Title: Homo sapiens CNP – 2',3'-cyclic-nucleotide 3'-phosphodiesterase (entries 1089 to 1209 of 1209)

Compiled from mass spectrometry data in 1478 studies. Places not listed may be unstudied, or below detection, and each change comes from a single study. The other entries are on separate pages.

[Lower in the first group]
- adrenocortical tumour vs normal adrenal tissue, in adrenal gland tissue from children: 1.9-fold (n=32)
- ulcerative colitis affected area vs control, in ascending colon biopsies from pediatric patients: 2.1-fold (n=30)
- development group (neonates and infants) vs children and adults, in brain microvessels isolated from post-mortem human cortex: 4.9-fold (n=10)
- doxycycline-induced EWSR1-ERG knockdown vs untreated, in human EW-3 Ewing sarcoma cells with doxycycline-inducible EWSR1-ERG shRNA: 1.6-fold (n=3)
- STIL vs FOXJ1-negative epithelium, in laser-microdissected epithelial cells from human fallopian tube lesions and high-grade serous carcinoma: 1.5-fold (n=8)
- formalin fixation vs fresh-frozen, 120 min heat incubation, in human HEK293 cells: 3.7-fold (n=4)
- vaccinia virus infection (18 h) vs mock, in human HFFF-TERT fibroblasts, cell-surface glycoprotein enrichment: 1.6-fold (n=2)
- iPSC 201B7 vs parental dermal fibroblasts, in human induced pluripotent stem cells 201B7 vs human dermal fibroblasts HDF1388 in culture: 2.2-fold (n=3)
- JC polyomavirus infection (day 21) vs mock infection, in small extracellular vesicles from the supernatant of human iPSC-derived astrocytes: 1.6-fold (n=4)
- JC polyomavirus infection (day 28) vs mock infection, in small extracellular vesicles from the supernatant of human iPSC-derived astrocytes: 1.5-fold (n=4)
- TNFα and IL-1β stimulation (14 days) vs unstimulated, in small extracellular vesicles from the supernatant of human iPSC-derived astrocytes: 1.6-fold (n=5)
- chronic BRAF-inhibitor resistant vs parental, both DMSO-treated, in human K029A melanoma cells: 1.6-fold (n=3)
- pitavastatin plus GGPP vs pitavastatin alone, in BRAF-inhibitor resistant cells, in human K029A melanoma cells: 1.4-fold (n=3)
- PUM2 siRNA vs non-targeting siRNA, in human KGN granulosa tumor cells: 1.7-fold (n=3)
- chromophobe renal cell carcinoma tumour vs adjacent healthy kidney tissue, in adjacent non-tumour kidney tissue from patients with chromophobe renal cell carcinoma: 2.6-fold (n=10)
- FGF2 (24 h) vs control, in human MCF-7 breast cancer cells: 1.5-fold (n=3)
- formalin-fixed paraffin-embedded vs fresh frozen preservation, in WHO grade I meningioma tumour tissue from patients: 1.7-fold (n=8)
- 48 h after enzymatic dissociation vs undissociated monolayer, in human induced pluripotent stem cell-derived retinal pigment epithelium monolayers: 1.4-fold (n=3)
- CPSF6 knockdown vs non-silencing control, both at 37 °C, in human U-2 OS osteosarcoma cells: 1.5-fold (n=4)
- CPSF6 knockdown vs non-silencing control, both at 39 °C, in human U-2 OS osteosarcoma cells: 1.6-fold (n=4)
- TBXT-inhibiting DARPin D4 vs control DARPin E3_5, both with non-targeting sgRNA, in human UM-Chor1 chordoma cells expressing Cas9: 2.2-fold (n=3)
- TBXT-inhibiting DARPin D4 vs control DARPin E3_5, both with IGFBP3 knockout, in human UM-Chor1 chordoma cells expressing Cas9: 2-fold (n=3)
- MS chronic inactive lesion vs control white matter, in laser-microdissected formalin-fixed post-mortem human brain tissue: 23-fold (n=3)
- MS chronic inactive lesion vs MS periplaque white matter, in laser-microdissected formalin-fixed post-mortem human brain tissue: 16-fold (n=3)

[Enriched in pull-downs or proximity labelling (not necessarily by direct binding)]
- CD9-TurboID vs cytosolic TurboID, 30 min biotin, in streptavidin pull-downs of biotinylated proteins from CD9-knockout human A549 lung epithelial cells: 3.2-fold (n=3)
- CD9-TurboID vs cytosolic TurboID, 60 min biotin, in streptavidin pull-downs of biotinylated proteins from CD9-knockout human A549 lung epithelial cells: 4-fold (n=3)
- CD9-TurboID vs cytosolic TurboID, 240 min biotin, in streptavidin pull-downs of biotinylated proteins from CD9-knockout human A549 lung epithelial cells: 7.3-fold (n=3)
- FLAG-PLIN5 pull-down vs FLAG-β-Gal pull-down, in anti-FLAG pull-downs from human AC16 cardiomyocytes: 3.8-fold (n=3)
- FLAG-PLIN5(Δ461-463) pull-down vs FLAG-β-Gal pull-down, in anti-FLAG pull-downs from human AC16 cardiomyocytes: 2.5-fold (n=3)
- extracellular vesicles vs conditioned medium, in extracellular vesicles from primary human adipose-derived stem/stromal cells cultured in serum-free medium vs conditioned medium of primary human adipose-derived stem/stromal cells cultured in serum-free medium: quantified only in ASC vesicles (n=3)
- biotin-labelled surface pull-down vs no-biotin control, in surface-biotinylated proteins from immortalized human astrocyte cell line: quantified only in Astro biotin (n=3)
- nanoparticle set A enrichment vs no nanoparticles, in human cerebrospinal fluid peptides in the flow-through of mixed-mode anion exchange glycopeptide enrichment: quantified only in Nanoparticle A (n=2)
- TCL1A antibody pull-down vs IgG isotype control, in immunoprecipitates from human chronic lymphocytic leukemia cells vs immunoprecipitates from human B-cell lysates: quantified only in CLL TCL1A IP (n=3)
- biotin vs no biotin in MyrPalm-BirA* cells, in streptavidin pull-downs from sucrose-gradient fractions of human cells expressing MyrPalm-BirA*: quantified only in MyrPalm plus biotin (n=3)
- MyrPalm-BirA* with biotin vs non-targeted BirA*, in streptavidin pull-downs from sucrose-gradient fractions of human cells expressing MyrPalm-BirA* vs streptavidin pull-downs from sucrose-gradient fractions of human cells expressing BirA*: quantified only in MyrPalm plus biotin (n=2)
- Sid bait pull-down vs resin without bait, untreated cells, in Sid-bait resin pull-downs from human cultured cells: 4.3-fold (n=3)
- Kir2.1 wild-type BioID vs transmembrane control BioID, in BirA*-FLAG bait BioID streptavidin pull-downs from human Flp-In T-REx 293 cells: 4.9-fold (n=3)
- wild-type GCase pull-down vs empty vector control, in anti-FLAG pull-downs from human Flp-In T-REx HEK293 cells inducibly expressing V5-FLAG-tagged GCase or empty vector: 3.6-fold (n=2)
- E326K GCase pull-down vs empty vector control, in anti-FLAG pull-downs from human Flp-In T-REx HEK293 cells inducibly expressing V5-FLAG-tagged GCase or empty vector: 4.1-fold (n=2)
- L444P GCase pull-down vs empty vector control, in anti-FLAG pull-downs from human Flp-In T-REx HEK293 cells inducibly expressing V5-FLAG-tagged GCase or empty vector: 5.4-fold (n=2)
- SLC12A6 pull-down vs GFP-SH control pull-down, in Strep-Tactin pull-downs from human HEK293 cells with doxycycline-induced tagged protein expression: 4.3-fold (n=2)
- LYN-miniTurbo pull-down vs GFP-miniTurbo, both DMSO, in streptavidin pull-downs of miniTurbo proximity labelling in human Flp-In T-REx 293 cells: 3.4-fold (n=3)
- GTPBP5::FLAG pull-down vs control HEK293T FLAG pull-down, in anti-FLAG pull-downs from mitochondria of human HEK293T Flp-In T-REx cells: quantified only in GTPBP5::FLAG bait (n=2)
- mature ISG15 bait vs eDHFR bait, both with interferon-α for 24 h, in anti-FLAG Virotrap particle pull-downs from human HEK293T cells: 2.5-fold (n=4)
- non-conjugatable ISG15 bait vs eDHFR bait, both with interferon-α for 24 h, in anti-FLAG Virotrap particle pull-downs from human HEK293T cells: 2.3-fold (n=4)
- ISG15 precursor bait vs eDHFR bait, both with interferon-α for 24 h, in anti-FLAG Virotrap particle pull-downs from human HEK293T cells: 2.2-fold (n=4)
- GFP-TRIB2 pull-down vs GFP alone, in anti-GFP pull-downs from human HEK293T cells transiently expressing GFP-fusion proteins: quantified only in TRIB2 (n=3)
- FAM134C homodimer pull-down vs Venus fragments alone, in anti-GFP pull-downs from human HEK293T cells transiently expressing split-Venus fragments: 2.7-fold (n=3)
- FAM134B BiCAP pull-down vs control vector pull-down, both with Torin 1, in anti-GFP BiCAP pull-downs from human HEK293T cells co-expressing V1 and V2 constructs: 2.3-fold (n=3)
- HA-NS1 (F103/M106, G184) pull-down vs untransfected control, in anti-HA pull-downs from human HEK293T cells: 3.9-fold (n=4)
- TOMM22-FLAG pull-down vs empty vector pull-down, both after tBu-PhoX crosslinking, in anti-FLAG pull-downs from mitochondria of human HEK293T cells: 3.6-fold (n=5)
- MCP-HSF1-BEL1 pull-down vs unfused MCP pull-down, in anti-FLAG pull-downs from human HEK293T cells expressing dCas9 and a CXCR4-targeting gRNA: quantified only in HSF1-BEL1 (n=4)
- BBS6-GFP pull-down vs GFP alone, in anti-GFP pull-downs from human HEK293T cells transfected with GFP constructs: quantified only in BBS6 bait (n=4)
- ATG7(2) pull-down vs empty vector pull-down, in anti-FLAG pull-downs from human Huh7 cells: 3.3-fold (n=3)
- ATG7(2) pull-down vs uninduced control pull-down, in anti-FLAG pull-downs from human Huh7 cells: 4-fold (n=3)
- TYK2-TurboID vs TurboID-GFP-NES, both with IFN-α2 for 20 min, in streptavidin pull-downs of biotinylated proteins from human MRC-5/hTERT lung fibroblasts expressing TurboID fusions: quantified only in TYK2 20 min (n=3)
- surface-biotinylated capture vs control capture, hypoxia, in streptavidin pull-downs from patient-derived glioblastoma culture U3017MG: 6.2-fold (n=3)
- HA-FLAG-CCNF pull-down vs HA-FLAG-TBC1D7 pull-down, in anti-HA pull-downs from human SH-SY5Y cells stably expressing HA-FLAG-tagged proteins: 59-fold (n=3)
- HA-NPHP4 wild-type pull-down vs HA-GFP alone, in anti-HA pull-downs from human SK-N-BE2 neuroblastoma cells expressing HA-tagged proteins: 2.1-fold (n=4)
- HA-NPHP4 S862N pull-down vs HA-GFP alone, in anti-HA pull-downs from human SK-N-BE2 neuroblastoma cells expressing HA-tagged proteins: 2.4-fold (n=4)
- GFP-VPS4a pull-down vs GFP control pull-down, in anti-GFP pull-downs from human U2OS cells: 3.7-fold (n=3)

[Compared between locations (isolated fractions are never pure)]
- embryonal carcinoma cells vs foreskin fibroblasts, in Homo sapiens: 3-fold lower (n=3)
- primary adipocytes vs stromal vascular fraction, in Homo sapiens: 1.7-fold higher (n=7)
- heparin cation exchange peak vs protein extract, in guanidine-HCl extracts of thoracic aortic aneurysm tissue from patients: 3.8-fold higher (n=4)
- density fraction 4 (endo-lysosomal-enriched EVs) vs fraction 1 (plasma membrane-enriched EVs), in extracellular vesicles isolated by density gradient from postmortem brain tissue of individuals with Alzheimer's disease: 2-fold lower (n=8)
- density fraction 8 vs fraction 1, in extracellular vesicles isolated by density gradient from postmortem brain tissue of individuals with Alzheimer's disease: 1.8-fold lower (n=5)
- P1 subpopulation vs unfractionated bulk sEVs, in Homo sapiens cardiac progenitor cells extracellular vesicles: 2.7-fold higher (n=4)
- P3 subpopulation vs unfractionated bulk sEVs, in Homo sapiens cardiac progenitor cells extracellular vesicles: 2.5-fold lower (n=4)
- P1 vs P2 subpopulation, in small extracellular vesicles from human cardiac progenitor cell cultures, SEC-separated: 3.2-fold higher (n=4)
- P3 vs P2 subpopulation, in small extracellular vesicles from human cardiac progenitor cell cultures, SEC-separated: 2.3-fold lower (n=4)
- membrane/organelle fraction vs cytosol, resting cells, in Homo sapiens CD4+ T cells: 2.1-fold higher (n=3)
- artery vs adjacent parenchyma, non-demented control, in Homo sapiens: 3.7-fold lower (n=4)
- isolated cerebral vessels vs bulk cortical tissue, in cortical brain tissue of healthy adult humans: 20-fold lower (n=4)
- nucleus vs cytoplasm in mock-infected cells, in Homo sapiens cultured cells: 3.1-fold lower (n=4)
- exomeres vs extracellular vesicle pellet, 2D culture, in conditioned medium of human DiFi colorectal cancer cells: 10-fold lower (n=3)
- supermeres vs extracellular vesicle pellet, 2D culture, in conditioned medium of human DiFi colorectal cancer cells: 10-fold lower (n=3)
- supermeres vs extracellular vesicle pellet, 3D culture, in conditioned medium of human DiFi colorectal cancer cells: quantified only in EV pellet 3D (n=3)
- heavy EVs vs small EVs, in conditioned medium of human DiFi colorectal cancer cells grown in a 3D hollow-fiber bioreactor: 3.6-fold lower (n=4)
- non-vesicular fraction vs small EVs, in conditioned medium of human DiFi colorectal cancer cells grown in a 3D hollow-fiber bioreactor: quantified only in Small EVs (n=4)
- embryonic stem cells vs foreskin fibroblasts, in Homo sapiens: 2.3-fold lower (n=3)
- fibroblasts vs embryonic stem cells, in Homo sapiens: 2.6-fold higher (n=3)
- fibroblastic foci vs IPF alveoli, in laser-capture microdissected formalin-fixed lung tissue from humans: 4-fold higher (n=12)
- fibroblasts vs iPSCs, in Homo sapiens: 1.7-fold higher (n=3)
- foreskin fibroblasts vs HS980 embryonic stem cells, in Homo sapiens: 1.3-fold higher (n=3)
- nuclear vs cytoplasmic fraction, mock-infected, in Homo sapiens foreskin fibroblasts: 2.9-fold lower (n=3)
- plasma membrane vs whole cell lysate, in Homo sapiens HEK293 cells: 17-fold higher (n=3)
- nuclear fraction vs cytoplasmic fraction, in Homo sapiens HEK293F cells: 2.4-fold lower (n=4)
- microsomes vs cell lysate, in human HEK293T cells expressing cleavable epitope-tagged REEP5: 1.3-fold higher (n=3)
- HepG2 cells vs PH5CH hepatocytes, in Homo sapiens: 3.9-fold higher (n=3)
- 30,000 g pellet vs 10,000 g pellet, in extracellular vesicles from conditioned medium of human Jurkat cells: 1.7-fold higher (n=3)
- 100,000 g pellet vs 10,000 g pellet, in extracellular vesicles from conditioned medium of human Jurkat cells: 2.2-fold higher (n=3)
- KURAMOCHI vs NIHOVCAR3 cells, in Homo sapiens: 2.2-fold higher (n=6)
- liver sinusoidal endothelial cells vs hepatocytes, in Homo sapiens: 2.2-fold lower (n=3)
- monocytes vs CD8+ T cells, in Homo sapiens: 1.6-fold higher (n=4)
- hSYN1::dTomato+ neurons vs SOX2::EGFP+ progenitors at day 60, in Homo sapiens: 1.6-fold lower (n=3)
- hSYN1::dTomato+ neurons vs SOX2::EGFP+ progenitors at day 90, in Homo sapiens: 1.6-fold lower (n=3)
- hSYN1::dTomato+ neurons vs SOX2::EGFP+ progenitors at day 120, in Homo sapiens: 1.6-fold lower (n=3)
- PC3 vs 22RV1 cells, both vehicle controls in full medium, in Homo sapiens: 2.5-fold higher (n=2)
- small extracellular vesicles vs cell lysate, in human SW480 colorectal cancer cells: 10-fold higher (n=3)
- large extracellular vesicles vs cell lysate, in human SW480 colorectal cancer cells: 9-fold higher (n=3)
- small membrane-bound remnants vs cell lysate, in human SW480 colorectal cancer cells: 4-fold higher (n=3)
- small extracellular vesicles vs cell lysate, in human SW620 colorectal cancer cells: 16-fold higher (n=3)
- large extracellular vesicles vs cell lysate, in human SW620 colorectal cancer cells: 16-fold higher (n=3)
- small membrane-bound remnants vs cell lysate, in human SW620 colorectal cancer cells: 7-fold higher (n=3)
- extracellular vesicles vs whole cell lysate, in Homo sapiens trophectoderm stem cells: 20-fold higher (n=6)
- white matter vs cortex in control brain, in laser-microdissected formalin-fixed post-mortem human brain tissue: 10-fold higher (n=3)

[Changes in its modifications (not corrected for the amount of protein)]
- K217 acetylation (P09543): HDAC3 knockout with catalytically inactive HDAC3 vs wild type, in human HAP1 cells: 1.4-fold lower (n=3)
- K261 ubiquitylation (GlyGly on lysine) (P09543): atrial fibrillation vs sinus rhythm, in left atrial appendage tissue of patients undergoing cardiac valve surgery: 2.3-fold higher (n=3)
- K275 GlyGly(K) remnant of ubiquitin and ISG15 conjugation (P09543): ISG15 knockdown vs control, in lipid droplets isolated from oleic acid-treated, Mycobacterium tuberculosis-infected human THP-1 macrophages: 4.3-fold lower (n=3)
- K276 GlyGly(K) remnant of ubiquitin and ISG15 conjugation (P09543): ISG15 knockdown vs control, in lipid droplets isolated from oleic acid-treated, Mycobacterium tuberculosis-infected human THP-1 macrophages: 3.1-fold lower (n=3)
- K73 GlyGly(K) remnant of ubiquitin and ISG15 conjugation (P09543): ISG15 knockdown vs control, in lipid droplets isolated from oleic acid-treated, Mycobacterium tuberculosis-infected human THP-1 macrophages: 2.6-fold lower (n=3)
- K87 GlyGly(K) remnant of ubiquitin and ISG15 conjugation (P09543): ISG15 knockdown vs control, in lipid droplets isolated from oleic acid-treated, Mycobacterium tuberculosis-infected human THP-1 macrophages: 1.9-fold lower (n=3)
- K87 ubiquitination (GlyGly on lysine) (P09543): 3-IB-PP1 (5 min) vs DMSO, in human TMD8 B-cell lymphoma cells expressing analog-sensitive CSK-T266G: 4-fold higher (n=3)
- S170 phosphorylation (P09543): hypoxia and glucose deprivation vs normoxia and glucose-replete, in human 5637 bladder cancer cells: 4.7-fold higher (n=3)
- S170 phosphorylation (P09543): brigatinib (2.5 µM, 24 h) vs untreated, in human OVCAR-8 ovarian cancer cells: 1.5-fold lower (n=3)
- S170 phosphorylation (P09543): 4 days vs 0 min of differentiation, in human pluripotent stem cells differentiating into cerebral organoids: 1.4-fold higher (n=4)
- S170 phosphorylation (P09543): 8 days vs 0 min of differentiation, in human pluripotent stem cells differentiating into cerebral organoids: 1.4-fold higher (n=4)
- S170 phosphorylation (P09543): hypoxia and glucose deprivation vs normoxia and glucose-replete, in human T24 bladder cancer cells: 10-fold higher (n=3)
- S9 phosphorylation (P09543): vvDD-IL2 vaccinia virus infection vs mock, in human PANC-1 pancreatic carcinoma cells: 1.7-fold higher (n=4)
- S9 phosphorylation (P09543): 8 days vs 0 min of differentiation, in human pluripotent stem cells differentiating into cerebral organoids: 1.5-fold higher (n=4)
- T11 phosphorylation (P09543): 30 min anti-IgM stimulation vs unstimulated, both with DMSO solvent, in human BL-2 Burkitt lymphoma cells: 1.3-fold higher (n=2)